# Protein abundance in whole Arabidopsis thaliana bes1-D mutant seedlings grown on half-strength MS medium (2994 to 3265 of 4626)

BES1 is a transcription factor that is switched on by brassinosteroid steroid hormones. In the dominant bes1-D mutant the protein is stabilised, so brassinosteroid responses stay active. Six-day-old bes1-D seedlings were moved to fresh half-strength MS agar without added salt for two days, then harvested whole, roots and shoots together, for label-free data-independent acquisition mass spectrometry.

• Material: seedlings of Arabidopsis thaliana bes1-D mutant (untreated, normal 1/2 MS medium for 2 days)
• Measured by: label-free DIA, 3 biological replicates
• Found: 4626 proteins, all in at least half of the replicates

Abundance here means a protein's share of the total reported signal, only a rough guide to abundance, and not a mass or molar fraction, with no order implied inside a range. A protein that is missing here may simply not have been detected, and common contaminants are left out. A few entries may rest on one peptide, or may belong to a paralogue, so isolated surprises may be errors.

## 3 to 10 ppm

| gene | accession | description |
| --- | --- | --- |
| 2ODDC23.1 | Q84MB6 | Homoarginine-6-hydroxylase 2-ODD-C23.1 |
| AAA1 | Q9SEX2 | Katanin p60 ATPase-containing subunit A1 |
| ABCB29 | Q9LZB8 | ABC transporter B family member 29, chloroplastic |
| ADT1 | Q9SA96 | Arogenate dehydratase/prephenate dehydratase 1, chloroplastic |
| AGD14 | Q8RXE7 | Probable ADP-ribosylation factor GTPase-activating protein AGD14 |
| AK2 | O23653 | Aspartokinase 2, chloroplastic |
| AKR4C9 | Q0PGJ6 | NADPH-dependent aldo-keto reductase, chloroplastic |
| AP1M2 | O22715 | AP-1 complex subunit mu-2 |
| APA3 | Q9XEC4 | Aspartic proteinase A3 |
| APL3 | P55231 | Glucose-1-phosphate adenylyltransferase large subunit 3, chloroplastic |
| APUM3 | Q9ZW02 | Pumilio homolog 3 |
| ARF3 | P40940 | ADP-ribosylation factor 3 |
| ARP7 | Q8L4Y5 | Actin-related protein 7 |
| ARR1 | Q940D0 | Two-component response regulator ARR1 |
| At1g02020 | AT1G02020 | Nitroreductase family protein |
| At1g05150 | O23052 | Uncharacterized TPR repeat-containing protein At1g05150 |
| At1g07080 | AT1G07080 | At1g07080/F10K1_15 |
| At1g09740 | AT1G09740 | (thale cress) hypothetical protein |
| At1g14310 | AT1G14310 | F14L17.7 protein |
| At1g15060 | AT1G15060 | Alpha/beta hydrolase family protein |
| At1g16270 | AT1G16270 | Putative Ser/Thr protein kinase |
| At1g18700 | AT1G18700 | DNAJ heat shock N-terminal domain-containing protein |
| At1g22330 | AT1G22330 | RRM domain-containing protein |
| At1g22440 | Q9SK87 | Alcohol dehydrogenase-like 2 |
| At1g26160 | AT1G26160 | 5'-deoxynucleotidase |
| At1g27430 | AT1G27430 | GYF domain-containing protein |
| At1g28140 | AT1G28140 | F3H9.20 protein |
| At1g28660 | Q9FPE4 | GDSL esterase/lipase At1g28660 |
| At1g29350 | AT1G29350 | RNA polymerase II degradation factor-like protein (DUF1296) |
| At1g30730 | Q9SA88 | Berberine bridge enzyme-like 11 |
| At1g35190 | AT1G35190 | Fe2OG dioxygenase domain-containing protein |
| At1g36730 | Q9C8F1 | Probable eukaryotic translation initiation factor 5-1 |
| AT1G49670.1 | AT1G49670.1 |  |
| At1g55160 | AT1G55160 | WAS/WASL-interacting family protein |
| At1g56130 | C0LGH2 | Probable LRR receptor-like serine/threonine-protein kinase At1g56130 |
| At1g65010 | F4I8B9 | Putative WEB family protein At1g65010, chloroplastic |
| At1g66130 | AT1G66130 | NAD(P)-binding Rossmann-fold superfamily protein |
| At1g66180 | AT1G66180 | Peptidase A1 domain-containing protein |
| At1g71840 | AT1G71840 | Transducin family protein / WD-40 repeat family protein |
| At1g73390 | AT1G73390 | At1g73390 |
| At1g77330 | Q0WPW4 | 1-aminocyclopropane-1-carboxylate oxidase 5 |
| AT1G78880.1 | AT1G78880.1 |  |
| At2g01220 | AT2G01220 | Uncharacterized protein At2g01220 |
| At2g03820 | AT2G03820 | 60S ribosomal export protein NMD3 |
| At2g07689 | AT2G07689 | NADH:quinone oxidoreductase/Mrp antiporter transmembrane domain-containing protein |
| AT2G17930.1 | AT2G17930.1 |  |
| At2g18900 | AT2G18900 | Uncharacterized protein At2g18900 |
| At2g19790 | O82201 | AP-4 complex subunit sigma |
| At2g20690 | AT2G20690 | Riboflavin synthase |
| AT2G23300.1 | AT2G23300.1 |  |
| At2g26230 | O04420 | Uricase |
| At2g28450 | Q8L7S3 | Zinc finger CCCH domain-containing protein 24 |
| At2g32450 | Q8S8L9 | Uncharacterized TPR repeat-containing protein At2g32450 |
| At2g33410 | AT2G33410 | RRM domain-containing protein |
| At2g36290 | AT2G36290 | Alpha/beta-Hydrolases superfamily protein |
| At2g43590 | O24658 | Endochitinase At2g43590 |
| At2g44230 | AT2G44230 | At2g44230/F4I1.4 |
| At2g45330 | AT2G45330 | 2'-phosphotransferase |
| AT2G47960.1 | AT2G47960.1 |  |
| At3g02740 | AT3G02740 | Peptidase A1 domain-containing protein |
| At3g04890 | AT3G04890 | AT3G04890 protein |
| AT3G09240.1 | AT3G09240.1 |  |
| At3g10970 | AT3G10970 | Haloacid dehalogenase-like hydrolase (HAD) superfamily protein |
| At3g15610 | AT3G15610 | Serine-threonine kinase receptor-associated protein |
| At3g18390 | AT3G18390 | EMB1865 |
| At3g19240 | AT3G19240 | Dem protein |
| At3g20230 | AT3G20230 | Ribosomal L18p/L5e family protein |
| At3g22520 | AT3G22520 | DUF7081 domain-containing protein |
| At3g25150 | AT3G25150 | AT3g25150/MJL12_9 |
| At3g25680 | AT3G25680 | SLH domain protein |
| At3g29075 | AT3G29075 | Glycine-rich protein |
| At3g44190 | AT3G44190 | FAD/NAD(P)-binding oxidoreductase family protein |
| At3g47590 | AT3G47590 | Alpha/beta-Hydrolases superfamily protein |
| At3g51050 | AT3G51050 | FG-GAP repeat-containing protein |
| At3g51140 | AT3G51140 | DnaJ (DUF3353) |
| At3g51660 | AT3G51660 | LS1-like protein |
| At3g53970 | Q9M330 | Probable proteasome inhibitor |
| At3g54440 | AT3G54440 | beta-galactosidase |
| At3g56120 | Q93YU6 | tRNA (guanine(37)-N(1))-methyltransferase 1 |
| AT3G57220.1 | AT3G57220.1 |  |
| AT3G61990.1 | AT3G61990.1 |  |
| At4g03200 | AT4G03200 | Uncharacterized protein At4g03200 |
| At4g05400 | AT4G05400 | At4g05400 |
| At4g10000 | AT4G10000 | Thioredoxin family protein |
| AT4G17140.1 | AT4G17140.1 |  |
| AT4G17720.1 | AT4G17720.1 |  |
| AT4G23820.1 | AT4G23820.1 |  |
| At4g26550 | AT4G26550 | Vesicle transport protein |
| At4g27585 | AT4G27585 | Band 7 domain-containing protein |
| At4g29590 | AT4G29590 | S-adenosyl-L-methionine-dependent methyltransferases superfamily protein |
| At4g29670 | Q8LCT3 | Thioredoxin-like 2-2, chloroplastic |
| At4g32900 | AT4G32900 | peptidyl-tRNA hydrolase |
| At4g33500 | Q93V88 | Probable protein phosphatase 2C 62 |
| At4g34730 | O65693 | Probable ribosome-binding factor A, chloroplastic |
| At4g35785 | AT4G35785 | RNA-binding (RRM/RBD/RNP motifs) family protein |
| At5g04420 | AT5G04420 | Acyl-CoA-binding domain-containing protein |
| At5g04440 | AT5G04440 | (thale cress) hypothetical protein |
| At5g04550 | AT5G04550 | (thale cress) hypothetical protein |
| At5g05200 | Q9ASX5 | Uncharacterized aarF domain-containing protein kinase At5g05200, chloroplastic |
| AT5G05520.1 | AT5G05520.1 |  |
| At5g07340 | Q38798 | Calnexin homolog 2 |
| At5g09450 | Q94B59 | Pentatricopeptide repeat-containing protein At5g09450, mitochondrial |
| At5g12110 | Q84WM9 | Elongation factor 1-beta 1 |
| At5g18430 | Q5PNZ0 | GDSL esterase/lipase At5g18430 |
| At5g20060 | AT5G20060 | Alpha/beta-Hydrolases superfamily protein |
| At5g27410 | Q9ASR4 | Branched-chain-amino-acid aminotransferase-like protein 2 |
| At5g27430 | Q53YF3 | Signal peptidase complex subunit 3B |
| At5g42220 | AT5G42220 | AT5g42220/K5J14_2 |
| At5g44400 | Q9FKU8 | Berberine bridge enzyme-like 26 |
| AT5G47420.1 | AT5G47420.1 |  |
| At5g48440 | AT5G48440 | FAD-dependent oxidoreductase domain-containing protein 1 |
| At5g48790 | AT5G48790 | LOW PSII ACCUMULATION protein (DUF1995) |
| At5g48840 | Q9FKB3 | Pantoate--beta-alanine ligase |
| At5g49980 | Q9LTX2 | Transport inhibitor response 1-like protein |
| At5g61220 | AT5G61220 | (thale cress) hypothetical protein |
| At5g61820 | AT5G61820 | Stress up-regulated Nod 19 protein |
| At5g64380 | AT5G64380 | fructose-bisphosphatase |
| At5g65860 | AT5G65860 | Protein arginine N-methyltransferase 2 |
| AT5G66200.1 | AT5G66200.1 |  |
| At5g67150 | AT5G67150 | HXXXD-type acyl-transferase family protein |
| ATJ3 | Q94AW8 | Chaperone protein dnaJ 3 |
| BON2 | Q5S1W2 | Protein BONZAI 2 |
| BSL1 | Q8L7U5 | Serine/threonine-protein phosphatase BSL1 |
| CATHB2 | Q93VC9 | Cathepsin B-like protease 2 |
| CBSCBSPB3 | Q9LF97 | CBS domain-containing protein CBSCBSPB3 |
| CBSX1 | O23193 | CBS domain-containing protein CBSX1, chloroplastic |
| CHMP1A | Q8LE58 | ESCRT-related protein CHMP1A |
| CIA1 | O80990 | Protein CIA1 |
| CIPK26 | Q84VQ3 | CBL-interacting serine/threonine-protein kinase 26 |
| CKL1 | P42158 | Casein kinase 1-like protein 1 |
| CKL13 | Q5XF24 | Casein kinase 1-like protein 13 |
| CKL2 | Q9CAI5 | Casein kinase 1-like protein 2 |
| CLASP | Q8RWY6 | CLIP-associated protein |
| CLPX1 | Q9FK07 | CLP protease regulatory subunit CLPX1, mitochondrial |
| COG7 | Q9FGN0 | Conserved oligomeric Golgi complex subunit 7 |
| COX11 | Q8GWR0 | Cytochrome c oxidase assembly protein COX11, mitochondrial |
| CPSF73-I | Q9C952 | Cleavage and polyadenylation specificity factor subunit 3-I |
| CRY1 | Q43125 | Cryptochrome-1 |
| CSD3 | Q9FK60 | Superoxide dismutase [Cu-Zn] 3 |
| CSI1 | F4IIM1 | Protein CELLULOSE SYNTHASE INTERACTIVE 1 |
| CSN5A | Q8LAZ7 | COP9 signalosome complex subunit 5a |
| CUL4 | Q8LGH4 | Cullin-4 |
| CYP23 | Q8LDR3 | Peptidyl-prolyl cis-trans isomerase CYP23 |
| CYP71B6 | O65787 | Cytochrome P450 71B6 |
| CYP71B7 | Q96514 | Cytochrome P450 71B7 |
| DDB1A | Q9M0V3 | DNA damage-binding protein 1a |
| DEGP1 | O22609 | Protease Do-like 1, chloroplastic |
| DRT100 | Q00874 | DNA damage-repair/toleration protein DRT100 |
| ECA4 | Q9XES1 | Calcium-transporting ATPase 4, endoplasmic reticulum-type |
| EPSIN2 | Q67YI9 | Clathrin interactor EPSIN 2 |
| EXO70A1 | Q9LZD3 | Exocyst complex component EXO70A1 |
| EXPB3 | Q9M0I2 | Expansin-B3 |
| FAB1D | Q9XID0 | Putative 1-phosphatidylinositol-3-phosphate 5-kinase FAB1D |
| FATA2 | Q9SV64 | Oleoyl-acyl carrier protein thioesterase 2, chloroplastic |
| FTSH10 | Q8VZI8 | ATP-dependent zinc metalloprotease FTSH 10, mitochondrial |
| FTSHI1 | O22993 | Probable inactive ATP-dependent zinc metalloprotease FTSHI 1, chloroplastic |
| GAUT4 | Q93ZX7 | Probable galacturonosyltransferase 4 |
| GBSS1 | Q9MAQ0 | Granule-bound starch synthase 1, chloroplastic/amyloplastic |
| GC6 | B0F9L4 | Golgin candidate 6 |
| GCS1 | F4HTM3 | Mannosyl-oligosaccharide glucosidase GCS1 |
| GEK1 | Q9ZPQ3 | D-aminoacyl-tRNA deacylase |
| GLCNAC1PUT1 | Q940S3 | UDP-N-acetylglucosamine diphosphorylase 1 |
| GRXS15 | Q8LBK6 | Monothiol glutaredoxin-S15, mitochondrial |
| GULLO2 | Q6NQ66 | L-gulonolactone oxidase 2 |
| HAG2 | Q9FJT8 | Histone acetyltransferase type B catalytic subunit |
| HCF107 | Q8RWG2 | Protein high chlorophyll fluorescent 107 |
| HDA14 | Q941D6 | Histone deacetylase 14, chloroplastic |
| HISN7 | Q6NPM8 | Bifunctional phosphatase IMPL2, chloroplastic |
| HMT-2 | Q9M1W4 | Homocysteine S-methyltransferase 2 |
| ICP55 | F4HZG9 | Intermediate cleaving peptidase 55, mitochondrial |
| ILL1 | P54969 | IAA-amino acid hydrolase ILR1-like 1 |
| IQD31 | Q8L4D8 | Protein IQ-DOMAIN 31 |
| IYO | Q8GYU3 | Transcriptional elongation regulator MINIYO |
| KCS19 | Q9LZ72 | 3-ketoacyl-CoA synthase 19 |
| KDSA2 | Q6NQL4 | 2-dehydro-3-deoxyphosphooctonate aldolase 2 |
| KEU | Q9C5X3 | SNARE-interacting protein KEULE |
| LACS2 | Q9XIA9 | Long chain acyl-CoA synthetase 2 |
| LHCA6 | Q8LCQ4 | Photosystem I chlorophyll a/b-binding protein 6, chloroplastic |
| LIGB | Q949R4 | Extradiol ring-cleavage dioxygenase |
| LPA3 | Q8H0W0 | Protein LPA3 |
| LRR-RLK | C0LGN2 | Probable leucine-rich repeat receptor-like serine/threonine-protein kinase At3g14840 |
| LSH6 | Q9LMK2 | Protein LIGHT-DEPENDENT SHORT HYPOCOTYLS 6 |
| LTP3 | Q9LLR7 | Non-specific lipid-transfer protein 3 |
| LUH | O48847 | Transcriptional corepressor LEUNIG_HOMOLOG |
| LYM2 | O23006 | LysM domain-containing GPI-anchored protein 2 |
| MAP1A | Q9SLN5 | Methionine aminopeptidase 1A |
| MIP3 | F4IP69 | Sec1 family domain-containing protein MIP3 |
| MKK4 | O80397 | Mitogen-activated protein kinase kinase 4 |
| MNS3 | Q93Y37 | Mannosyl-oligosaccharide 1,2-alpha-mannosidase MNS3 |
| MSR2 | Q0WPA5 | Protein MANNAN SYNTHESIS-RELATED 2 |
| NADP-ME1 | O82191 | NADP-dependent malic enzyme 1 |
| NCA1 | Q9M2V1 | Protein NCA1 |
| NOL | Q8LEU3 | Chlorophyll(ide) b reductase NOL, chloroplastic |
| NOP2A | Q9FG73 | 25S rRNA (cytosine-C(5))-methyltransferase NOP2A |
| NRPB1 | P18616 | DNA-directed RNA polymerase II subunit RPB1 |
| OBGL | Q8L7L0 | GTP-binding protein OBGC, chloroplastic |
| ORP3C | Q93Y40 | Oxysterol-binding protein-related protein 3C |
| OSCA1 | Q9XEA1 | Hyperosmolality-gated Ca2+ permeable channel 1.1 |
| PAP26 | Q949Y3 | Bifunctional purple acid phosphatase 26 |
| PDAT1 | Q9FNA9 | Phospholipid:diacylglycerol acyltransferase 1 |
| PDS5C | Q8GUP3 | Sister chromatid cohesion protein PDS5 homolog C |
| PDS5E | Q9S9P0 | Sister chromatid cohesion protein PDS5 homolog E |
| PER37 | Q9LDN9 | Peroxidase 37 |
| PER38 | Q9LDA4 | Peroxidase 38 |
| PER49 | O23237 | Peroxidase 49 |
| PER50 | Q43731 | Peroxidase 50 |
| PER73 | Q43873 | Peroxidase 73 |
| PES | Q9LYK7 | Pescadillo homolog |
| PFD4 | Q9M4B5 | Prefoldin subunit 4 |
| PGIP2 | Q9M5J8 | Polygalacturonase inhibitor 2 |
| PI4KA1 | Q9SXA1 | Phosphatidylinositol 4-kinase alpha 1 |
| PMI1 | Q9M884 | Mannose-6-phosphate isomerase 1 |
| POLIA | F4I6M1 | DNA polymerase I A, chloroplastic/mitochondrial |
| PP7 | Q9FN02 | Serine/threonine-protein phosphatase 7 |
| PPH1 | P49599 | Protein phosphatase 2C 57 |
| PRMT12 | O82210 | Probable protein arginine N-methyltransferase 1.2 |
| PRP19A | Q94BR4 | Pre-mRNA-processing factor 19 homolog 1 |
| PRP31 | Q8RXN6 | U4/U6 small nuclear ribonucleoprotein Prp31 homolog |
| PRP39-1 | Q93ZR3 | Pre-mRNA-processing factor 39-1 |
| PSRP6 | Q9FKP0 | Large ribosomal subunit protein cL38 |
| PTAC7 | Q8VZV9 | Protein PLASTID TRANSCRIPTIONALLY ACTIVE 7 |
| RANGAP1 | Q9LE82 | RAN GTPase-activating protein 1 |
| RBG6 | Q9FZ84 | Small ribosomal subunit protein mS86 |
| RBOHD | Q9FIJ0 | Respiratory burst oxidase homolog protein D |
| RBP45A | Q9FPJ8 | Polyadenylate-binding protein RBP45A |
| REP | Q8LLD4 | Rab escort protein 1 |
| RGGC | Q9LVT8 | RGG repeats nuclear RNA binding protein C |
| RH26 | Q9FNM7 | DEAD-box ATP-dependent RNA helicase 26 |
| RH27 | Q9SB89 | DEAD-box ATP-dependent RNA helicase 27 |
| RH50 | Q8GUG7 | DEAD-box ATP-dependent RNA helicase 50 |
| RH6 | Q94BV4 | DEAD-box ATP-dependent RNA helicase 6 |
| RNC1 | Q9SZV0 | Ribonuclease III domain-containing protein RNC1, chloroplastic |
| RPH1 | Q9ZU82 | Protein RESISTANCE TO PHYTOPHTHORA 1, chloroplastic |
| RPI4 | Q9FI13 | Probable ribose-5-phosphate isomerase 4, chloroplastic |
| RPL18B | P42791 | Large ribosomal subunit protein eL18y |
| RPL7A | Q9SAI5 | Large ribosomal subunit protein uL30z |
| RPN3B | Q9LQR8 | 26S proteasome non-ATPase regulatory subunit 3 homolog B |
| RPP2D | Q9LXM8 | Large ribosomal subunit protein P2w |
| RRP5 | F4J8K6 | rRNA biogenesis protein RRP5 |
| SAC4 | Q7XZU1 | Phosphoinositide phosphatase SAC4 |
| SCPL10 | O64810 | Serine carboxypeptidase-like 10 |
| SCPL46 | Q8VY01 | Serine carboxypeptidase-like 46 |
| SCY1 | Q38885 | Preprotein translocase subunit SCY1, chloroplastic |
| SEC23E | Q9LUG1 | Protein transport protein SEC23 E |
| SECA2 | D8WUA4 | Protein translocase subunit SECA2, chloroplastic |
| SEOB | Q9SS87 | Protein SIEVE ELEMENT OCCLUSION B |
| SIRB | Q84JH7 | Sirohydrochlorin ferrochelatase, chloroplastic |
| SLD1 | Q9ZRP7 | Delta(8)-fatty-acid desaturase 1 |
| SMT3 | Q94JS4 | 24-methylenesterol C-methyltransferase 3 |
| SPS4 | F4JLK2 | Sucrose-phosphate synthase 4 |
| SPT6 | A8MS85 | Transcription elongation factor SPT6 homolog |
| SQE3 | Q8VYH2 | Squalene epoxidase 3 |
| SS4 | Q0WVX5 | Probable starch synthase 4, chloroplastic/amyloplastic |
| THO3 | Q9FKT5 | THO complex subunit 3 |
| TIC22L | F4J469 | Protein TIC 22-like, chloroplastic |
| TMN11 | Q9FYQ8 | Transmembrane 9 superfamily member 11 |
| TON1A | Q9FQ25 | Protein TONNEAU 1a |
| TON2 | Q9FEE2 | Probable serine/threonine-protein phosphatase 2A regulatory subunit B'' subunit TON2 |
| TOPP2 | P48482 | Serine/threonine-protein phosphatase PP1 isozyme 2 |
| TUBG1 | P38557 | Tubulin gamma-1 chain |
| UAH | Q8VXY9 | Ureidoglycolate hydrolase |
| UBA2A | Q9LES2 | UBP1-associated protein 2A |
| UGD4 | Q9FM01 | UDP-glucose 6-dehydrogenase 4 |
| UGT71C5 | Q9FE68 | UDP-glycosyltransferase 71C5 |
| UKL4 | O65583 | Uridine kinase-like protein 4 |
| UPL2 | Q8H0T4 | E3 ubiquitin-protein ligase UPL2 |
| VPS35A | Q7X659 | Vacuolar protein sorting-associated protein 35A |
| VTE6 | Q9SYM0 | Protein VTE6, chloroplastic |
| WHY2 | Q8VYF7 | Single-stranded DNA-binding protein WHY2, mitochondrial |
| XCP1 | O65493 | Cysteine protease XCP1 |
| XTH18 | Q9M0D2 | Probable xyloglucan endotransglucosylase/hydrolase protein 18 |
| ZIP2 | Q9LTH9 | Zinc transporter 2 |